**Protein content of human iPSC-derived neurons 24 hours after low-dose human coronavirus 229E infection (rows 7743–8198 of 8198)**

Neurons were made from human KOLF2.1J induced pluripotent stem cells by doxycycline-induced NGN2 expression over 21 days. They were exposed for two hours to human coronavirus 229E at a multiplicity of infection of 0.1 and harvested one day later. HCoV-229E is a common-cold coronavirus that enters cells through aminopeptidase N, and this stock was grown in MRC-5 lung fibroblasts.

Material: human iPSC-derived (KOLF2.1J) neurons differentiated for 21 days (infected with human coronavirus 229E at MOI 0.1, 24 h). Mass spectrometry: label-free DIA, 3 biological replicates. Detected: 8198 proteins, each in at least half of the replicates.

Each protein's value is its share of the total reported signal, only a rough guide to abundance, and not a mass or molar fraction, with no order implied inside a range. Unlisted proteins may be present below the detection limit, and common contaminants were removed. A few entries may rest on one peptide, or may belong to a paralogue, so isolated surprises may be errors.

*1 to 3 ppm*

| Symbol | Description |
| --- | --- |
| AMIGO2 | Amphoterin-induced protein 2 |
| AMOT | Angiomotin |
| AP5S1 | AP-5 complex subunit sigma-1 |
| ATG4D | Cysteine protease ATG4D |
| ATP8B2 | Phospholipid-transporting ATPase ID |
| B3GAT1 | Galactosylgalactosylxylosylprotein 3-beta-glucuronosyltransferase 1 |
| BCOR | BCL-6 corepressor |
| C17orf100 | Uncharacterized protein C17orf100 |
| C1orf159 | Uncharacterized protein C1orf159 |
| C6orf120 | UPF0669 protein C6orf120 |
| CCDC82 | Coiled-coil domain-containing protein 82 |
| CCNDBP1 | Cyclin-D1-binding protein 1 |
| CHCHD4 | Mitochondrial intermembrane space import and assembly protein 40 |
| CIBAR1 | CBY1-interacting BAR domain-containing protein 1 |
| CLMN | Calmin |
| CP | Ceruloplasmin |
| DENND5A | DENN domain-containing protein 5A |
| DIXDC1 | Dixin |
| DXO | Decapping and exoribonuclease protein |
| EEF2KMT | Protein-lysine N-methyltransferase EEF2KMT |
| GID4 | Glucose-induced degradation protein 4 homolog |
| HEATR5A | HEAT repeat-containing protein 5A |
| HEXIM2 | Protein HEXIM2 |
| ING3 | Inhibitor of growth protein 3 |
| JMJD1C | Probable JmjC domain-containing histone demethylation protein 2C |
| KIFC2 | Kinesin-like protein KIFC2 |
| KLHL14 | Kelch-like protein 14 |
| MED13 | Mediator of RNA polymerase II transcription subunit 13 |
| MLLT3 | Protein AF-9 |
| MTERF1 | Transcription termination factor 1, mitochondrial |
| PARP4 | Protein mono-ADP-ribosyltransferase PARP4 |
| PCDHB12 | Protocadherin beta-12 |
| POLR2M | DNA-directed RNA polymerase II subunit GRINL1A |
| PPP1R13B | Apoptosis-stimulating of p53 protein 1 |
| PRDM14 | PR domain zinc finger protein 14 |
| PRR14L | Protein PRR14L |
| RBM23 | Probable RNA-binding protein 23 |
| RELL1 | RELT-like protein 1 |
| REXO4 | RNA exonuclease 4 |
| RMDN2 | Regulator of microtubule dynamics protein 2 |
| SEMA3F | Semaphorin-3F |
| SFRP2 | Secreted frizzled-related protein 2 |
| SNX33 | Sorting nexin-33 |
| SPPL3 | Signal peptide peptidase-like 3 |
| SRD5A1 | 3-oxo-5-alpha-steroid 4-dehydrogenase 1 |
| TMEM59 | Transmembrane protein 59 |
| TRAF7 | E3 ubiquitin-protein ligase TRAF7 |
| ZEB2 | Zinc finger E-box-binding homeobox 2 |
| ZNF3 | Zinc finger protein 3 |
| ZNF432 | Zinc finger protein 432 |
| ZNF658B/ZNF329/ZNF658/… | Zinc finger protein 658B |

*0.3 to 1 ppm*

| Gene | Protein name |
| --- | --- |
| ABCA1 | Phospholipid-transporting ATPase ABCA1 |
| ACD | Adrenocortical dysplasia protein homolog |
| ACP6 | Lysophosphatidic acid phosphatase type 6 |
| ADAT1 | tRNA-specific adenosine deaminase 1 |
| ADAT3 | Probable inactive tRNA-specific adenosine deaminase-like protein 3 |
| AFM | Afamin |
| AGGF1 | Angiogenic factor with G patch and FHA domains 1 |
| AMER1 | APC membrane recruitment protein 1 |
| AMER3 | APC membrane recruitment protein 3 |
| ANKRD39 | Ankyrin repeat domain-containing protein 39 |
| ANKRD54 | Ankyrin repeat domain-containing protein 54 |
| ARHGEF3 | Rho guanine nucleotide exchange factor 3 |
| ARV1 | Protein ARV1 |
| ASXL3 | Putative Polycomb group protein ASXL3 |
| ATAD2 | ATPase family AAA domain-containing protein 2 |
| ATMIN | ATM interactor |
| ATN1 | Atrophin-1 |
| ATXN1L | Ataxin-1-like |
| ATXN7L3 | Ataxin-7-like protein 3 |
| B3GALT2 | Beta-1,3-galactosyltransferase 2 |
| B4GALT2 | Beta-1,4-galactosyltransferase 2 |
| B4GALT5 | Beta-1,4-galactosyltransferase 5 |
| BCDIN3D | RNA 5'-monophosphate methyltransferase |
| BLOC1S3 | Biogenesis of lysosome-related organelles complex 1 subunit 3 |
| BOLA1 | BolA-like protein 1 |
| C1GALT1 | Glycoprotein-N-acetylgalactosamine 3-beta-galactosyltransferase 1 |
| C1orf174 | UPF0688 protein C1orf174 |
| C1orf52 | UPF0690 protein C1orf52 |
| C1QL4 | Complement C1q-like protein 4 |
| C2orf72 | Uncharacterized protein C2orf72 |
| CABLES1 | CDK5 and ABL1 enzyme substrate 1 |
| CACTIN | Splicing factor Cactin |
| CALY | Neuron-specific vesicular protein calcyon |
| CASTOR1 | Cytosolic arginine sensor for mTORC1 subunit 1 |
| CCDC91 | Coiled-coil domain-containing protein 91 |
| CDK5RAP2 | CDK5 regulatory subunit-associated protein 2 |
| CEP68 | Centrosomal protein of 68 kDa |
| CFLAR | CASP8 and FADD-like apoptosis regulator |
| CGREF1 | Cell growth regulator with EF hand domain protein 1 |
| CHST2 | Carbohydrate sulfotransferase 2 |
| CHTF18 | Chromosome transmission fidelity protein 18 homolog |
| CILP2 | Cartilage intermediate layer protein 2 |
| CLK4 | Dual specificity protein kinase CLK4 |
| COX7B | Cytochrome c oxidase subunit 7B, mitochondrial |
| CRCP | DNA-directed RNA polymerase III subunit RPC9 |
| CSMD1 | CUB and sushi domain-containing protein 1 |
| CSRNP2 | Cysteine/serine-rich nuclear protein 2 |
| CT45A7/CT45A5/CT45A3/… | Cancer/testis antigen family 45 member A7 |
| CWF19L2 | CWF19-like protein 2 |
| DEPTOR | DEP domain-containing mTOR-interacting protein |
| DLGAP1 | Disks large-associated protein 1 |
| DNAJC25 | DnaJ homolog subfamily C member 25 |
| DPH7 | Diphthine methyltransferase |
| DUS4L | tRNA-dihydrouridine(20a/20b) synthase [NAD(P)+]-like |
| DUSP10 | Dual specificity protein phosphatase 10 |
| DUSP8 | Dual specificity protein phosphatase 8 |
| E2F3 | Transcription factor E2F3 |
| E2F4 | Transcription factor E2F4 |
| EAF1 | ELL-associated factor 1 |
| EIF4EBP2 | Eukaryotic translation initiation factor 4E-binding protein 2 |
| EMB | Embigin |
| EOLA2/EOLA1 | Protein EOLA2 |
| EPCAM | Epithelial cell adhesion molecule |
| ERCC6L | DNA excision repair protein ERCC-6-like |
| ERICH1 | Glutamate-rich protein 1 |
| ESRRA | Steroid hormone receptor ERR1 |
| ETV4 | ETS translocation variant 4 |
| ETV6 | Transcription factor ETV6 |
| EVI5 | Ecotropic viral integration site 5 protein homolog |
| FAHD2B | Oxaloacetate tautomerase FAHD2B, mitochondrial |
| FAM163A | Protein FAM163A |
| FAM200A | Protein FAM200A |
| FAM204A | Protein FAM204A |
| FAM219A | Protein FAM219A |
| FAM219B | Protein FAM219B |
| FAM76A | Protein FAM76A |
| FANCA | Fanconi anemia group A protein |
| FANCG | Fanconi anemia group G protein |
| FBN3 | Fibrillin-3 |
| FBXL3 | F-box/LRR-repeat protein 3 |
| FBXO11 | F-box only protein 11 |
| FGD5 | FYVE, RhoGEF and PH domain-containing protein 5 |
| FOXJ3 | Forkhead box protein J3 |
| FOXP1 | Forkhead box protein P1 |
| FRAS1 | Extracellular matrix organizing protein FRAS1 |
| FRMPD1 | FERM and PDZ domain-containing protein 1 |
| FRMPD3 | FERM and PDZ domain-containing protein 3 |
| FRS2/FRS3 | Fibroblast growth factor receptor substrate 2 |
| FZR1 | Fizzy-related protein homolog |
| GCHFR | GTP cyclohydrolase 1 feedback regulatory protein |
| GINS3 | DNA replication complex GINS protein PSF3 |
| GNG7 | Guanine nucleotide-binding protein G(I)/G(S)/G(O) subunit gamma-7 |
| GOLIM4 | Golgi integral membrane protein 4 |
| GPATCH2L | G patch domain-containing protein 2-like |
| GPATCH4 | G patch domain-containing protein 4 |
| GPBP1 | Vasculin |
| GPR158 | Metabotropic glycine receptor |
| GPRASP1 | G-protein coupled receptor-associated sorting protein 1 |
| GRAMD1B | Protein Aster-B |
| GRIK4 | Glutamate receptor ionotropic, kainate 4 |
| GRIK5 | Glutamate receptor ionotropic, kainate 5 |
| GRIN2D | Glutamate receptor ionotropic, NMDA 2D |
| GRN | Progranulin |
| GTF3A | Transcription factor IIIA |
| GZF1 | GDNF-inducible zinc finger protein 1 |
| HAPSTR1 | HUWE1-associated protein modifying stress responses 1 |
| HAUS4 | HAUS augmin-like complex subunit 4 |
| HAUS8 | HAUS augmin-like complex subunit 8 |
| HCFC2 | Host cell factor 2 |
| HNRNPA1L2 | Heterogeneous nuclear ribonucleoprotein A1-like 2 |
| IBTK | Inhibitor of Bruton tyrosine kinase |
| ICAM5 | Intercellular adhesion molecule 5 |
| ICE2 | Little elongation complex subunit 2 |
| IGFBP2 | Insulin-like growth factor-binding protein 2 |
| IKBKG | NF-kappa-B essential modulator |
| INO80B | INO80 complex subunit B |
| INPP5B | Type II inositol 1,4,5-trisphosphate 5-phosphatase |
| INTS12 | Integrator complex subunit 12 |
| IQCE | IQ domain-containing protein E |
| ITPR2 | Inositol 1,4,5-trisphosphate-gated calcium channel ITPR2 |
| JRKL | Jerky protein homolog-like |
| KANSL2 | KAT8 regulatory NSL complex subunit 2 |
| KBTBD8 | Kelch repeat and BTB domain-containing protein 8 |
| KCNJ4/KCNJ12/KCNJ18 | Inward rectifier potassium channel 4 |
| KCNT1 | Potassium channel subfamily T member 1 |
| KCTD13 | BTB/POZ domain-containing adapter for CUL3-mediated RhoA degradation protein 1 |
| KLHL17 | Kelch-like protein 17 |
| KLHL24 | Kelch-like protein 24 |
| KLHL29 | Kelch-like protein 29 |
| KLHL35 | Kelch-like protein 35 |
| LEPROT | Leptin receptor gene-related protein |
| LIN9 | Protein lin-9 homolog |
| LMO4 | LIM domain transcription factor LMO4 |
| LRP12 | Low-density lipoprotein receptor-related protein 12 |
| LRRC42 | Leucine-rich repeat-containing protein 42 |
| LRRC75A | Leucine-rich repeat-containing protein 75A |
| LRRN2 | Leucine-rich repeat neuronal protein 2 |
| MAN1C1 | Mannosyl-oligosaccharide 1,2-alpha-mannosidase IC |
| MAP3K1 | Mitogen-activated protein kinase kinase kinase 1 |
| MAP4K2 | Mitogen-activated protein kinase kinase kinase kinase 2 |
| MAPKBP1 | Mitogen-activated protein kinase-binding protein 1 |
| MAX | Protein max |
| MED31 | Mediator of RNA polymerase II transcription subunit 31 |
| MED8 | Mediator of RNA polymerase II transcription subunit 8 |
| MEIS2 | Homeobox protein Meis2 |
| MGA | MAX gene-associated protein |
| MID2 | Probable E3 ubiquitin-protein ligase MID2 |
| MNT | Max-binding protein MNT |
| MOSPD3 | Motile sperm domain-containing protein 3 |
| MTRR | Methionine synthase reductase |
| MYL9 | Myosin regulatory light polypeptide 9 |
| MYORG | Myogenesis-regulating glycosidase |
| NAP1L3 | Nucleosome assembly protein 1-like 3 |
| NBEAL2 | Neurobeachin-like protein 2 |
| NCOA4 | Nuclear receptor coactivator 4 |
| NCOR2 | Nuclear receptor corepressor 2 |
| NDST2 | Bifunctional heparan sulfate N-deacetylase/N-sulfotransferase 2 |
| NEPRO | Nucleolus and neural progenitor protein |
| NEU3 | Sialidase-3 |
| NEURL1 | E3 ubiquitin-protein ligase NEURL1 |
| NFKBIL1 | NF-kappa-B inhibitor-like protein 1 |
| NKAPD1 | Uncharacterized protein NKAPD1 |
| NOL4 | Nucleolar protein 4 |
| NPM2 | Nucleoplasmin-2 |
| NTN3 | Netrin-3 |
| NUDT6 | Nucleoside diphosphate-linked moiety X motif 6 |
| NUFIP1 | FMR1-interacting protein NUFIP1 |
| OFD1 | Centriole and centriolar satellite protein OFD1 |
| OPLAH | 5-oxoprolinase |
| P3H4 | Endoplasmic reticulum protein SC65 |
| PCGF3 | Polycomb group RING finger protein 3 |
| PEX12 | Peroxisome assembly protein 12 |
| PEX26 | Peroxisome assembly protein 26 |
| PFN3 | Profilin-3 |
| PHF20 | PHD finger protein 20 |
| PHLPP1 | PH domain leucine-rich repeat-containing protein phosphatase 1 |
| PHYH | Phytanoyl-CoA dioxygenase, peroxisomal |
| PIBF1 | Progesterone-induced-blocking factor 1 |
| PINX1 | PIN2/TERF1-interacting telomerase inhibitor 1 |
| PKD2 | Polycystin-2 |
| PLD2 | Phospholipase D2 |
| PLD5 | Inactive phospholipase D5 |
| PLEK | Pleckstrin |
| PLOD2 | Procollagen-lysine,2-oxoglutarate 5-dioxygenase 2 |
| PLS1 | Plastin-1 |
| PMS2P11 | Putative postmeiotic segregation increased 2-like protein 11 |
| POLR1H | DNA-directed RNA polymerase I subunit RPA12 |
| POLR3H | DNA-directed RNA polymerase III subunit RPC8 |
| POU3F1 | POU domain, class 3, transcription factor 1 |
| PPDPF | Pancreatic progenitor cell differentiation and proliferation factor |
| PTER | N-acetyltaurine hydrolase |
| PTPN6 | Tyrosine-protein phosphatase non-receptor type 6 |
| PWWP2B | PWWP domain-containing protein 2B |
| RAB26 | Ras-related protein Rab-26 |
| RAI2 | Retinoic acid-induced protein 2 |
| RANBP10 | Ran-binding protein 10 |
| RAPGEFL1 | Rap guanine nucleotide exchange factor-like 1 |
| RASGEF1B | Ras-GEF domain-containing family member 1B |
| RASSF7 | Ras association domain-containing protein 7 |
| RECK | Reversion-inducing cysteine-rich protein with Kazal motifs |
| RHBDD1 | Rhomboid-related protein 4 |
| RLIG1 | RNA ligase 1 |
| RLIM | E3 ubiquitin-protein ligase RLIM |
| RMI1 | RecQ-mediated genome instability protein 1 |
| RMND5B | E3 ubiquitin-protein transferase RMND5B |
| RNASEH1 | Ribonuclease H1 |
| RNASET2 | Ribonuclease T2 |
| RNF10 | E3 ubiquitin-protein ligase RNF10 |
| RNF112 | RING finger protein 112 |
| RNF168 | E3 ubiquitin-protein ligase RNF168 |
| RNF185 | E3 ubiquitin-protein ligase RNF185 |
| RNF4 | E3 ubiquitin-protein ligase RNF4 |
| RRP36 | Ribosomal RNA processing protein 36 homolog |
| RSAD1 | Radical S-adenosyl methionine domain-containing protein 1, mitochondrial |
| RYR2 | Ryanodine receptor 2 |
| S100A6 | Protein S100-A6 |
| SALL3/SALL1 | Sal-like protein 3 |
| SAMD10 | Sterile alpha motif domain-containing protein 10 |
| SASH1 | SAM and SH3 domain-containing protein 1 |
| SCAF11 | Protein SCAF11 |
| SCAMP2 | Secretory carrier-associated membrane protein 2 |
| SCARF2 | Scavenger receptor class F member 2 |
| SELENOK | Selenoprotein K |
| SENP1 | Sentrin-specific protease 1 |
| SETD1B | Histone-lysine N-methyltransferase SETD1B |
| SETD5 | Histone-lysine N-methyltransferase SETD5 |
| SFMBT2 | Scm-like with four MBT domains protein 2 |
| SH2D5 | SH2 domain-containing protein 5 |
| SHISA7 | Protein shisa-7 |
| SHROOM1 | Protein Shroom1 |
| SKIDA1 | SKI/DACH domain-containing protein 1 |
| SLC10A4 | Sodium/bile acid cotransporter 4 |
| SLC22A4 | Solute carrier family 22 member 4 |
| SLC25A38 | Mitochondrial glycine transporter |
| SLC41A2 | Solute carrier family 41 member 2 |
| SLC7A11 | Cystine/glutamate transporter |
| SLX4IP | Protein SLX4IP |
| SMIM10/SMIM10L2B/SMIM10L2A | Small integral membrane protein 10 |
| SMIM13 | Small integral membrane protein 13 |
| SMIM7 | Small integral membrane protein 7 |
| SMIM8 | Small integral membrane protein 8 |
| SMURF2 | E3 ubiquitin-protein ligase SMURF2 |
| SNAPC3 | snRNA-activating protein complex subunit 3 |
| SNX10 | Sorting nexin-10 |
| SNX32 | Sorting nexin-32 |
| SOCS2 | Suppressor of cytokine signaling 2 |
| SORL1 | Sortilin-related receptor |
| SOX2 | Transcription factor SOX-2 |
| SOX3 | Transcription factor SOX-3 |
| SP2 | Transcription factor Sp2 |
| SPAG1 | Sperm-associated antigen 1 |
| SPICE1 | Spindle and centriole-associated protein 1 |
| SPIN3 | Spindlin-3 |
| SPSB4 | SPRY domain-containing SOCS box protein 4 |
| SREK1IP1 | Protein SREK1IP1 |
| SRFBP1 | Serum response factor-binding protein 1 |
| SRRM3 | Serine/arginine repetitive matrix protein 3 |
| SSR2 | Translocon-associated protein subunit beta |
| STARD4 | StAR-related lipid transfer protein 4 |
| STN1 | CST complex subunit STN1 |
| SYT9 | Synaptotagmin-9 |
| SZT2 | KICSTOR complex protein SZT2 |
| TAF1A | TATA box-binding protein-associated factor RNA polymerase I subunit A |
| TAOK3 | Serine/threonine-protein kinase TAO3 |
| TBX3 | T-box transcription factor TBX3 |
| TCEAL6 | Transcription elongation factor A protein-like 6 |
| TCF12 | Transcription factor 12 |
| TGFB1I1 | Transforming growth factor beta-1-induced transcript 1 protein |
| TLCD1 | TLC domain-containing protein 1 |
| TM7SF3 | Transmembrane 7 superfamily member 3 |
| TMEM175 | Endosomal/lysosomal proton channel TMEM175 |
| TMTC2 | Protein O-mannosyl-transferase TMTC2 |
| TNRC6A | Trinucleotide repeat-containing gene 6A protein |
| TOR1AIP2 | Torsin-1A-interacting protein 2, isoform IFRG15 |
| TRAF5 | TNF receptor-associated factor 5 |
| TRAK2 | Trafficking kinesin-binding protein 2 |
| TRDMT1 | tRNA (cytosine(38)-C(5))-methyltransferase |
| TRIM41 | E3 ubiquitin-protein ligase TRIM41 |
| TRMT10A | tRNA methyltransferase 10 homolog A |
| TRMT2B | tRNA (uracil-5-)-methyltransferase homolog B |
| TTC12 | Tetratricopeptide repeat protein 12 |
| TUBGCP5 | Gamma-tubulin complex component 5 |
| TVP23A | Golgi apparatus membrane protein TVP23 homolog A |
| UBN1 | Ubinuclein-1 |
| UBXN8 | UBX domain-containing protein 8 |
| UIMC1 | BRCA1-A complex subunit RAP80 |
| UNC79 | Protein unc-79 homolog |
| UQCC6 | Ubiquinol-cytochrome c reductase complex assembly factor 6 |
| UVSSA | UV-stimulated scaffold protein A |
| VAMP3 | Vesicle-associated membrane protein 3 |
| VSTM2A | V-set and transmembrane domain-containing protein 2A |
| WDR83 | WD repeat domain-containing protein 83 |
| WSCD1 | Sialate:O-sulfotransferase 1 |
| WTIP | Wilms tumor protein 1-interacting protein |
| YBX3 | Y-box-binding protein 3 |
| ZBED4 | Zinc finger BED domain-containing protein 4 |
| ZBTB21 | Zinc finger and BTB domain-containing protein 21 |
| ZBTB37 | Zinc finger and BTB domain-containing protein 37 |
| ZBTB40 | Zinc finger and BTB domain-containing protein 40 |
| ZC3H3 | Zinc finger CCCH domain-containing protein 3 |
| ZDHHC8 | Palmitoyltransferase ZDHHC8 |
| ZFHX3 | Zinc finger homeobox protein 3 |
| ZFP64 | Zinc finger protein 64 |
| ZFP82 | Zinc finger protein 82 homolog |
| ZFP90/ZNF436 | Zinc finger protein 90 homolog |
| ZNF106 | Zinc finger protein 106 |
| ZNF131 | Zinc finger protein 131 |
| ZNF134 | Zinc finger protein 134 |
| ZNF146 | Zinc finger protein OZF |
| ZNF174 | Zinc finger protein 174 |
| ZNF184 | Zinc finger protein 184 |
| ZNF197 | Zinc finger protein 197 |
| ZNF205 | Transcriptional repressor RHIT |
| ZNF235/ZNF697 | Zinc finger protein 235 |
| ZNF260 | Zinc finger protein 260 |
| ZNF282/ZNF398/ZNF783/… | Zinc finger protein 282 |
| ZNF329/ZNF557 | Zinc finger protein 329 |
| ZNF33A | Zinc finger protein 33A |
| ZNF347/ZNF160/ZNF766 | Zinc finger protein 347 |
| ZNF417/ZNF776/ZNF418/… | Zinc finger protein 417 |
| ZNF446 | Zinc finger protein 446 |
| ZNF516 | Zinc finger protein 516 |
| ZNF521 | Zinc finger protein 521 |
| ZNF540 | Zinc finger protein 540 |
| ZNF580 | Zinc finger protein 580 |
| ZNF589 | Zinc finger protein 589 |
| ZNF595 | Zinc finger protein 595 |
| ZNF646 | Zinc finger protein 646 |
| ZNF655 | Zinc finger protein 655 |
| ZNF691 | Zinc finger protein 691 |
| ZNF696 | Zinc finger protein 696 |
| ZNF71 | Endothelial zinc finger protein induced by tumor necrosis factor alpha |
| ZNF740 | Zinc finger protein 740 |
| ZNF770 | Zinc finger protein 770 |
| ZNF772/ZNF211/ZNF418/… | Zinc finger protein 772 |
| ZNF778/ZNF121/ZNF354B | Zinc finger protein 778 |
| ZNF790 | Zinc finger protein 790 |
| ZNHIT6 | Box C/D snoRNA protein 1 |
| ZNRD2 | Protein ZNRD2 |
| ZSCAN21 | Zinc finger and SCAN domain-containing protein 21 |
| ZSCAN31/ZKSCAN3/ZNF311/… | Zinc finger and SCAN domain-containing protein 31 |

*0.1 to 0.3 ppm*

| Gene name | Protein |
| --- | --- |
| AAMDC | Mth938 domain-containing protein |
| ATP5MC2/ATP5MC1/ATP5MC3 | ATP synthase F(0) complex subunit C2, mitochondrial |
| AXIN1 | Axin-1 |
| BCL9 | B-cell CLL/lymphoma 9 protein |
| BEND7 | BEN domain-containing protein 7 |
| C16orf87 | UPF0547 protein C16orf87 |
| CEP162 | Centrosomal protein of 162 kDa |
| CHCHD5 | Coiled-coil-helix-coiled-coil-helix domain-containing protein 5 |
| CMC1 | COX assembly mitochondrial protein homolog |
| DNAJC18 | DnaJ homolog subfamily C member 18 |
| FBXW4 | F-box/WD repeat-containing protein 4 |
| FUT9 | 4-galactosyl-N-acetylglucosaminide 3-alpha-L-fucosyltransferase 9 |
| GJA1 | Gap junction alpha-1 protein |
| H1-6 | Histone H1t |
| KAT2B | Histone acetyltransferase KAT2B |
| MANBAL | Protein MANBAL |
| MAP3K9 | Mitogen-activated protein kinase kinase kinase 9 |
| MATCAP2 | Putative tyrosine carboxypeptidase MATCAP2 |
| MCFD2 | Multiple coagulation factor deficiency protein 2 |
| MED29 | Mediator of RNA polymerase II transcription subunit 29 |
| MEGF9 | Multiple epidermal growth factor-like domains protein 9 |
| MMD | Monocyte to macrophage differentiation factor |
| NUF2 | Kinetochore protein Nuf2 |
| ORAI1 | Calcium release-activated calcium channel protein 1 |
| PGGHG | Protein-glucosylgalactosylhydroxylysine glucosidase |
| PKP2 | Plakophilin-2 |
| PPP1R26 | Protein phosphatase 1 regulatory subunit 26 |
| RTEL1 | Regulator of telomere elongation helicase 1 |
| SAYSD1 | SAYSvFN domain-containing protein 1 |
| SDHAF1 | Succinate dehydrogenase assembly factor 1, mitochondrial |
| SETDB2 | Histone-lysine N-methyltransferase SETDB2 |
| SHARPIN | Sharpin |
| SHQ1 | Protein SHQ1 homolog |
| SLX4 | Structure-specific endonuclease subunit SLX4 |
| SPHKAP | A-kinase anchor protein SPHKAP |
| SPNS2 | Sphingosine-1-phosphate transporter SPNS2 |
| STAC | SH3 and cysteine-rich domain-containing protein |
| STRIP2 | Striatin-interacting protein 2 |
| TAC1 | Protachykinin-1 |
| TAF10 | Transcription initiation factor TFIID subunit 10 |
| TENT2 | Poly(A) RNA polymerase GLD2 |
| ULK4 | Serine/threonine-protein kinase ULK4 |
| UTS2B | Urotensin-2B |
| UTY | Histone demethylase UTY |
| ZBTB17 | Zinc finger and BTB domain-containing protein 17 |
| ZBTB44 | Zinc finger and BTB domain-containing protein 44 |
| ZBTB45 | Zinc finger and BTB domain-containing protein 45 |
| ZCCHC14 | Zinc finger CCHC domain-containing protein 14 |
| ZDHHC2 | Palmitoyltransferase ZDHHC2 |
| ZFP1/ZNF248/ZNF140 | Zinc finger protein 1 homolog |
| ZNF14 | Zinc finger protein 14 |
| ZNF275 | Zinc finger protein 275 |
| ZNF286A/ZNF286B | Zinc finger protein 286A |
| ZNF324B | Zinc finger protein 324B |
| ZNF33B | Zinc finger protein 33B |
| ZNF436 | Zinc finger protein 436 |
| ZNF606/ZNF25 | Zinc finger protein 606 |
| ZNF641 | Zinc finger protein 641 |
| ZNF777 | Zinc finger protein 777 |
| ZSCAN25 | Zinc finger and SCAN domain-containing protein 25 |
| ZXDC | Zinc finger protein ZXDC |

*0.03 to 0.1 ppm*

| Symbol | Protein name |
| --- | --- |
| CD99 | CD99 antigen |
| NKD2 | Protein naked cuticle homolog 2 |
| ZNF70/ZNF10 | Zinc finger protein 70 |